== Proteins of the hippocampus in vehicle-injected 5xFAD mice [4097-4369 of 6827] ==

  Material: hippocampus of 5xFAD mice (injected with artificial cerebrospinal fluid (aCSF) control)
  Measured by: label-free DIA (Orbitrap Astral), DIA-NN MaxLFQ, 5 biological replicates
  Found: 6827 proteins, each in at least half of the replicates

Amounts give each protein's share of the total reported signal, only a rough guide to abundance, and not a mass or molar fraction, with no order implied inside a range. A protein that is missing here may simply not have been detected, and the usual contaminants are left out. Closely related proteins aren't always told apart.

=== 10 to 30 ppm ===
  Abca2 – ATP-binding cassette sub-family A member 2 [P41234]
  Abca3 – Phospholipid-transporting ATPase ABCA3 [Q8R420]
  Acvr1b – Activin receptor type-1B [Q61271]
  Adgre1 – Adhesion G protein-coupled receptor E1 [Q61549]
  Anapc5 – Anaphase-promoting complex subunit 5 [Q8BTZ4]
  Anp32b – Acidic leucine-rich nuclear phosphoprotein 32 family member B [Q9EST5]
  Ap1s2 – AP-1 complex subunit sigma-2 [Q9DB50]
  Arhgef25 – Rho guanine nucleotide exchange factor 25 [Q9CWR0]
  Arhgef7 – Rho guanine nucleotide exchange factor 7 [Q9ES28]
  Asic1 – Acid-sensing ion channel 1 [Q6NXK8]
  Atp2a3 – Sarcoplasmic/endoplasmic reticulum calcium ATPase 3 [Q64518]
  Bmpr1a – Bone morphogenetic protein receptor type-1A [P36895]
  Borcs7 – BLOC-1-related complex subunit 7 [Q9CRC6]
  Ca13 – Carbonic anhydrase 13 [Q9D6N1]
  Ca3 – Carbonic anhydrase 3 [P16015]
  Ca5b – Carbonic anhydrase 5B, mitochondrial [Q9QZA0]
  Camsap2 – Calmodulin-regulated spectrin-associated protein 2 [Q8C1B1]
  Cant1 – Soluble calcium-activated nucleotidase 1 [Q8VCF1]
  Capn5 – Calpain-5 [O08688]
  Caprin1 – Caprin-1 [Q60865]
  Carmil1 – F-actin-uncapping protein LRRC16A [Q6EDY6]
  Ccar1 – Cell division cycle and apoptosis regulator protein 1 [Q8CH18]
  Ccdc127 – Coiled-coil domain-containing protein 127 [Q3TC33]
  Cggbp1 – CGG triplet repeat-binding protein 1 [Q8BHG9]
  Chmp2b – Charged multivesicular body protein 2b [Q8BJF9]
  Cntn4 – Contactin-4 [Q69Z26]
  Col18a1 – Collagen alpha-1(XVIII) chain [P39061]
  Commd8 – COMM domain-containing protein 8 [Q9CZG3]
  Cox7a1 – Cytochrome c oxidase subunit 7A1, mitochondrial [P56392]
  Cthrc1 – Collagen triple helix repeat-containing protein 1 [Q9D1D6]
  Ctnnd1 – Catenin delta-1 [P30999]
  Cyb5d2 – Neuferricin [Q5SSH8]
  Cybc1 – Cytochrome b-245 chaperone 1 [Q3TYS2]
  Dcx – Neuronal migration protein doublecortin [O88809]
  Dnajb1 – DnaJ homolog subfamily B member 1 [Q9QYJ3]
  Dnajc24 – DnaJ homolog subfamily C member 24 [Q91ZF0]
  Dock10 – Dedicator of cytokinesis protein 10 [Q8BZN6]
  Dstyk – Dual serine/threonine and tyrosine protein kinase [Q6XUX1]
  Dusp14 – Dual specificity protein phosphatase 14 [Q9JLY7]
  Ece1 – Endothelin-converting enzyme 1 [Q4PZA2]
  Ecm1 – Extracellular matrix protein 1 [Q61508]
  Efnb1 – Ephrin-B1 [P52795]
  Eif2b3 – Translation initiation factor eIF2B subunit gamma [B1AUN2]
  Eif3g – Eukaryotic translation initiation factor 3 subunit G [Q9Z1D1]
  Elapor1 – Endosome/lysosome-associated apoptosis and autophagy regulator 1 [A2AFS3]
  Elapor2 – Endosome/lysosome-associated apoptosis and autophagy regulator family member 2 [Q3UZV7]
  Entpd6 – Ectonucleoside triphosphate diphosphohydrolase 6 [Q3U0P5]
  Epg5 – Ectopic P granules protein 5 homolog [Q80TA9]
  Ephb3 – Ephrin type-B receptor 3 [P54754]
  Eps15l1 – Epidermal growth factor receptor substrate 15-like 1 [Q60902]
  Erbb4 – Receptor tyrosine-protein kinase erbB-4 [Q61527]
  Erlec1 – Endoplasmic reticulum lectin 1 [Q8VEH8]
  Exoc6 – Exocyst complex component 6 [Q8R313]
  Far1 – Fatty acyl-CoA reductase 1 [Q922J9]
  Fgd2 – FYVE, RhoGEF and PH domain-containing protein 2 [Q8BY35]
  Fhod1 – FH1/FH2 domain-containing protein 1 [Q6P9Q4]
  Focad – Focadhesin [A2AKG8]
  Fto – Alpha-ketoglutarate-dependent dioxygenase FTO [Q8BGW1]
  Galnt17 – Polypeptide N-acetylgalactosaminyltransferase 17 [Q7TT15]
  Galnt7 – N-acetylgalactosaminyltransferase 7 [Q80VA0]
  Gas2l1 – GAS2-like protein 1 [Q8JZP9]
  Gdpd5 – Glycerophosphodiester phosphodiesterase domain-containing protein 5 [Q640M6]
  Gga2 – ADP-ribosylation factor-binding protein GGA2 [Q6P5E6]
  Ginm1 – Glycoprotein integral membrane protein 1 [Q91WR6]
  Gipc1 – PDZ domain-containing protein GIPC1 [Q9Z0G0]
  Gmfg – Glia maturation factor gamma [Q9ERL7]
  Gnai3 – Guanine nucleotide-binding protein G(i) subunit alpha-3 [Q9DC51]
  Gpc4 – Glypican-4 [P51655]
  Gpr162 – Probable G-protein coupled receptor 162 [Q3UN16]
  Grn – Progranulin [P28798]
  Guf1 – Translation factor Guf1, mitochondrial [Q8C3X4]
  Hapln4 – Hyaluronan and proteoglycan link protein 4 [Q80WM4]
  Hdac5 – Histone deacetylase 5 [Q9Z2V6]
  Heatr5a – HEAT repeat-containing protein 5A [Q5PRF0]
  Hpgds – Hematopoietic prostaglandin D synthase [Q9JHF7]
  Hspa12b – Heat shock 70 kDa protein 12B [Q9CZJ2]
  Iah1 – Isoamyl acetate-hydrolyzing esterase 1 homolog [Q9DB29]
  Icam2 – Intercellular adhesion molecule 2 [P35330]
  Igdcc4 – Immunoglobulin superfamily DCC subclass member 4 [Q9EQS9]
  Ighv6-3 – Immunoglobulin heavy variable 6-3 [A0A075B5T2]
  Ints3 – Integrator complex subunit 3 [Q7TPD0]
  Iqsec3 – IQ motif and SEC7 domain-containing protein 3 [Q3TES0]
  Irgm2 – Immunity-related GTPase family M protein 2 [A0A140LIF8]
  Kcna3 – Potassium voltage-gated channel subfamily A member 3 [P16390]
  Kcnip2 – A-type potassium channel modulatory protein KCNIP2 [Q9JJ69]
  Kcnq2 – Potassium voltage-gated channel subfamily KQT member 2 [Q9Z351]
  Lamb1 – Laminin subunit beta-1 [P02469]
  Larp4b – La-related protein 4B [Q6A0A2]
  Lpcat1 – Lysophosphatidylcholine acyltransferase 1 [Q3TFD2]
  Lrp11 – Low-density lipoprotein receptor-related protein 11 [Q8CB67]
  Ly6h – Lymphocyte antigen 6H [Q9WUC3]
  Maged2 – MAGE family member D2 [Q9ER67]
  Mapkapk2 – MAP kinase-activated protein kinase 2 [P49138]
  Mcur1 – Mitochondrial calcium uniporter regulator 1 [Q9CXD6]
  Mecp2 – Methyl-CpG-binding protein 2 [Q9Z2D6]
  Megf8 – Multiple epidermal growth factor-like domains protein 8 [P60882]
  Mettl26 – Methyltransferase-like 26 [Q9DCS2]
  Micall1 – MICAL-like protein 1 [Q8BGT6]
  Mlst8 – Target of rapamycin complex subunit LST8 [Q9DCJ1]
  Mobp – Myelin-associated oligodendrocyte basic protein [Q9D2P8]
  Mpdz – Multiple PDZ domain protein [Q8VBX6]
  Mrpl14 – Large ribosomal subunit protein uL14m [Q9D1I6]
  Mrpl19 – Large ribosomal subunit protein bL19m [Q9D338]
  Mtfmt – Methionyl-tRNA formyltransferase, mitochondrial [Q9D799]
  Mtrex – Exosome RNA helicase MTR4 [Q9CZU3]
  Naa30 – N-alpha-acetyltransferase 30 [Q8CES0]
  Naalad2 – N-acetylated-alpha-linked acidic dipeptidase 2 [Q9CZR2]
  Nat8f1 – N-acetyltransferase 8F1 [Q9JIZ0]
  Ncoa6 – Nuclear receptor coactivator 6 [Q9JL19]
  Ndc1 – Nucleoporin NDC1 [Q8VCB1]
  Nfs1 – Cysteine desulfurase [Q9Z1J3]
  Niban1 – Protein Niban 1 [Q3UW53]
  Nsg1 – Neuronal vesicle trafficking-associated protein 1 [Q62092]
  Nt5dc3 – 5'-nucleotidase domain-containing protein 3 [Q3UHB1]
  Nup133 – Nuclear pore complex protein Nup133 [Q8R0G9]
  Olfm1 – Noelin [O88998]
  Osgep – tRNA N6-adenosine threonylcarbamoyltransferase [Q8BWU5]
  Otulin – Ubiquitin thioesterase otulin [Q3UCV8]
  Pabpc4 – Polyadenylate-binding protein [A3KFU5]
  Palld – Palladin [Q9ET54]
  Parl – Presenilin-associated rhomboid-like protein, mitochondrial [Q5XJY4]
  Pcdhac2 – Protocadherin alpha C2 [Q91Y09]
  Pcmtd2 – Protein-L-isoaspartate O-methyltransferase domain-containing protein 2 [Q8BHD8]
  Pde1c – Dual specificity calcium/calmodulin-dependent 3',5'-cyclic nucleotide phosphodiesterase 1C [Q64338]
  Pex16 – Peroxisomal membrane protein PEX16 [Q91XC9]
  Phka1 – Phosphorylase b kinase regulatory subunit alpha, skeletal muscle isoform [P18826]
  Phospho2 – Pyridoxal phosphate phosphatase PHOSPHO2 [Q9D9M5]
  Plbd1 – Phospholipase B-like 1 [Q8VCI0]
  Plcb2 – 1-phosphatidylinositol 4,5-bisphosphate phosphodiesterase beta-2 [A3KGF7]
  Plxnb3 – Plexin-B3 [Q9QY40]
  Pnp2 – Purine nucleoside phosphorylase [Q9D8C9]
  Poglut3 – Protein O-glucosyltransferase 3 [G5E897]
  Ppip5k1 – Inositol hexakisphosphate and diphosphoinositol-pentakisphosphate kinase 1 [A2ARP1]
  Ppp1r14b – Protein phosphatase 1 regulatory subunit 14B [Q62084]
  Ppp1r9b – Neurabin-2 [Q6R891]
  Ppp4r2 – Serine/threonine-protein phosphatase 4 regulatory subunit 2 [Q0VGB7]
  Prmt1 – Protein arginine N-methyltransferase 1 [Q9JIF0]
  Prmt7 – Protein arginine N-methyltransferase 7 [Q922X9]
  Prpf19 – Pre-mRNA-processing factor 19 [Q99KP6]
  Ptprm – Receptor-type tyrosine-protein phosphatase mu [P28828]
  Pygm – Glycogen phosphorylase, muscle form [Q9WUB3]
  Q9CYS6 – Uncharacterized protein C2orf72 homolog
  Qrich1 – Transcriptional regulator QRICH1 [Q3UA37]
  Rab26 – Ras-related protein Rab-26 [Q504M8]
  Ranbp9 – Ran-binding protein 9 [P69566]
  Rapgef2 – Rap guanine nucleotide exchange factor 2 [Q8CHG7]
  Rbm25 – RNA-binding protein 25 [B2RY56]
  Rcn1 – Reticulocalbin-1 [Q05186]
  Rcn2 – Reticulocalbin-2 [Q8BP92]
  Rdh12 – Retinol dehydrogenase 12 [Q8BYK4]
  Retreg3 – Reticulophagy regulator 3 [Q9CQV4]
  Retsat – All-trans-retinol 13,14-reductase [Q64FW2]
  Rft1 – Man(5)GlcNAc(2)-PP-dolichol translocation protein RFT1 [Q8C3B8]
  Rfx3 – Transcription factor RFX3 [P48381]
  Rint1 – RAD50-interacting protein 1 [Q8BZ36]
  Rit2 – GTP-binding protein Rit2 [P70425]
  Rmnd1 – Required for meiotic nuclear division protein 1 homolog [Q8CI78]
  Rps6ka3 – Ribosomal protein S6 kinase alpha-3 [P18654]
  Rpsa – Small ribosomal subunit protein uS2 [P14206]
  Ryr3 – Ryanodine receptor 3 [A2AGL3]
  Selenoo – Protein adenylyltransferase SelO, mitochondrial [Q9DBC0]
  Sgcb – Beta-sarcoglycan [P82349]
  Slc25a17 – Peroxisomal membrane protein PMP34 [O70579]
  Slc38a7 – Sodium-coupled neutral amino acid transporter 7 [Q8BWH0]
  Slc45a1 – Proton-associated sugar transporter A [Q8BIV7]
  Slc4a2 – Anion exchange protein 2 [P13808]
  Slc5a6 – Sodium-dependent multivitamin transporter [Q5U4D8]
  Sorbs1 – Sorbin and SH3 domain-containing protein 1 [Q62417]
  Sra1 – Steroid receptor RNA activator 1 [Q80VJ2]
  Sspn – Sarcospan [Q62147]
  Stag2 – Cohesin subunit SA-2 [O35638]
  Stambp – STAM-binding protein [Q9CQ26]
  Stat5b – Signal transducer and activator of transcription 5B [P42232]
  Stk38l – Serine/threonine-protein kinase 38-like [Q7TSE6]
  Stk4 – Serine/threonine-protein kinase 4 [Q9JI11]
  Stub1 – E3 ubiquitin-protein ligase CHIP [Q9WUD1]
  Stxbp5l – Syntaxin-binding protein 5-like [Q5DQR4]
  Syne2 – Nesprin-2 [Q6ZWQ0]
  Tanc1 – Protein TANC1 [Q0VGY8]
  Tbc1d5 – TBC1 domain family member 5 [Q80XQ2]
  Thoc6 – THO complex subunit 6 homolog [Q5U4D9]
  Tmem120a – Transmembrane protein 120A [Q8C1E7]
  Tmem126b – Complex I assembly factor TMEM126B, mitochondrial [Q9D1R1]
  Tmem259 – Membralin [Q8CIV2]
  Tmem260 – Protein O-mannosyl-transferase TMEM260 [Q8BMD6]
  Trip11 – Thyroid hormone receptor interactor 11 [E9Q512]
  Trrap – Transformation/transcription domain-associated protein [Q80YV3]
  Tspyl4 – Testis-specific Y-encoded-like protein 4 [Q8VD63]
  Tubgcp3 – Gamma-tubulin complex component 3 [P58854]
  Uevld – Ubiquitin-conjugating enzyme E2 variant 3 [Q3U1V6]
  Ugt1a6 – UDP-glucuronosyltransferase 1A6 [Q64435]
  Uprt – Uracil phosphoribosyltransferase homolog [B1AVZ0]
  Usp32 – Ubiquitin carboxyl-terminal hydrolase 32 [F8VPZ3]
  Vamp4 – Vesicle-associated membrane protein 4 [O70480]
  Vezt – Vezatin [Q3ZK22]
  Vma12 – Vacuolar ATPase assembly protein VMA12 [Q5SYH2]
  Wdfy1 – WD repeat and FYVE domain-containing protein 1 [E9Q4P1]
  Wdr4 – tRNA (guanine-N(7)-)-methyltransferase non-catalytic subunit WDR4 [Q9EP82]
  Wipi1 – WD repeat domain phosphoinositide-interacting protein 1 [Q8R3E3]
  Xkr7 – XK-related protein 7 [Q5GH64]
  Zc3hc1 – Zinc finger C3HC-type protein 1 [Q80YV2]
  Zpr1 – Zinc finger protein ZPR1 [Q62384]

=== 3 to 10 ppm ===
  Aass – Alpha-aminoadipic semialdehyde synthase, mitochondrial [Q99K67]
  Ahsa2 – Activator of 90 kDa heat shock protein ATPase homolog 2 [Q8N9S3]
  Alg9 – Alpha-1,2-mannosyltransferase ALG9 [Q8VDI9]
  Arhgef2 – Rho guanine nucleotide exchange factor 2 [Q60875]
  Atf7ip – Activating transcription factor 7-interacting protein 1 [Q7TT18]
  Bloc1s2 – Biogenesis of lysosome-related organelles complex 1 subunit 2 [Q9CWG9]
  Btaf1 – B-TFIID TATA-box binding protein associated factor 1 [E9QAE3]
  Cartpt – Cocaine- and amphetamine-regulated transcript protein [P56388]
  Cfap20 – Cilia- and flagella-associated protein 20 [Q8BTU1]
  Cog1 – Conserved oligomeric Golgi complex subunit 1 [Q9Z160]
  Coro7 – Coronin-7 [Q9D2V7]
  Cyp2j9 – Cytochrome P450 CYP2J9 [Q924D1]
  Ddx1 – ATP-dependent RNA helicase DDX1 [Q91VR5]
  Ddx20 – Probable ATP-dependent RNA helicase DDX20 [Q9JJY4]
  Dnajc1 – DnaJ homolog subfamily C member 1 [Q61712]
  Dnajc13 – DnaJ heat shock protein family (Hsp40) member C13 [D4AFX7]
  Efhd1 – EF-hand domain-containing protein D1 [Q9D4J1]
  Eif3m – Eukaryotic translation initiation factor 3 subunit M [Q99JX4]
  Fbxo4 – F-box only protein 4 [Q8CHQ0]
  Fhip2b – FHF complex subunit HOOK-interacting protein 2B [Q80YR2]
  G3bp2 – Ras GTPase-activating protein-binding protein 2 [P97379]
  Gucy1a2 – guanylate cyclase [F8VQK3]
  Hcn4 – Potassium/sodium hyperpolarization-activated cyclic nucleotide-gated channel 4 [O70507]
  Hectd1 – E3 ubiquitin-protein ligase HECTD1 [Q69ZR2]
  Hectd4 – HECT domain E3 ubiquitin protein ligase 4 [E9Q2E4]
  Ighv1-81 – Immunoglobulin heavy variable 1-81 [A0A075B5Y4]
  Inpp4b – Type II inositol 3,4-bisphosphate 4-phosphatase [Q6P1Y8]
  Itgax – Integrin alpha-X [Q9QXH4]
  Kgd4 – Alpha-ketoglutarate dehydrogenase component 4 [Q9CQX8]
  Kif5c – Kinesin heavy chain isoform 5C [P28738]
  Mast1 – Microtubule-associated serine/threonine-protein kinase 1 [Q9R1L5]
  Micu1 – Calcium uptake protein 1, mitochondrial [Q8VCX5]
  Msto1 – Protein misato homolog 1 [Q2YDW2]
  Mta2 – Metastasis-associated protein MTA2 [Q9R190]
  Mtm1 – Myotubularin [Q9Z2C5]
  Mvb12b – Multivesicular body subunit 12B [Q6KAU4]
  Nat9 – Alpha/beta-tubulin-N-acetyltransferase 9 [Q3UG98]
  Ncoa1 – Nuclear receptor coactivator 1 [P70365]
  Ndfip2 – NEDD4 family-interacting protein 2 [Q91ZP6]
  Nhej1 – Non-homologous end-joining factor 1 [Q3KNJ2]
  Otub2 – Ubiquitin thioesterase OTUB2 [Q9CQX0]
  Pdcd4 – Programmed cell death protein 4 [Q61823]
  Pds5a – Sister chromatid cohesion protein PDS5 homolog A [Q6A026]
  Pds5b – Sister chromatid cohesion protein PDS5 homolog B [Q4VA53]
  Phyh – Phytanoyl-CoA dioxygenase, peroxisomal [O35386]
  Pikfyve – 1-phosphatidylinositol 3-phosphate 5-kinase [Q9Z1T6]
  Prkcg – Protein kinase C gamma type [P63318]
  Ptcd2 – Pentatricopeptide repeat-containing protein 2, mitochondrial [Q8R3K3]
  Pus7 – Pseudouridylate synthase 7 homolog [Q91VU7]
  Rell2 – RELT-like protein 2 [Q8BRJ3]
  Rnf213 – E3 ubiquitin-protein ligase RNF213 [E9Q555]
  Rptor – Regulatory-associated protein of mTOR [Q8K4Q0]
  Rragc – Ras-related GTP-binding protein C [Q99K70]
  Rtn4rl2 – Reticulon-4 receptor-like 2 [Q7M6Z0]
  Sec63 – Translocation protein SEC63 homolog [Q8VHE0]
  Slc9a7 – Sodium/hydrogen exchanger 7 [Q8BLV3]
  Smad4 – Mothers against decapentaplegic homolog 4 [P97471]
  Son – Protein SON [Q9QX47]
  Sorcs3 – VPS10 domain-containing receptor SorCS3 [Q8VI51]
  Ssh1 – Protein phosphatase Slingshot homolog 1 [Q76I79]
  Stambpl1 – AMSH-like protease [Q76N33]
  Stmn3 – Stathmin-3 [O70166]
  Tex2 – Testis-expressed protein 2 [Q6ZPJ0]
  Thsd7a – Thrombospondin type-1 domain-containing protein 7A [Q69ZU6]
  Tle4 – Transducin-like enhancer protein 4 [Q62441]
  Ttc9b – Tetratricopeptide repeat protein 9B [Q9D6E4]
  Ube2j2 – Ubiquitin-conjugating enzyme E2 J2 [Q6P073]
  Ubtd2 – Ubiquitin domain-containing protein 2 [Q6PGH0]
  Uggt2 – UDP-glucose glycoprotein glucosyltransferase 2 [E9Q4X2]
  Vps33b – Vacuolar protein sorting-associated protein 33B [P59016]
  Wwox – WW domain-containing oxidoreductase [Q91WL8]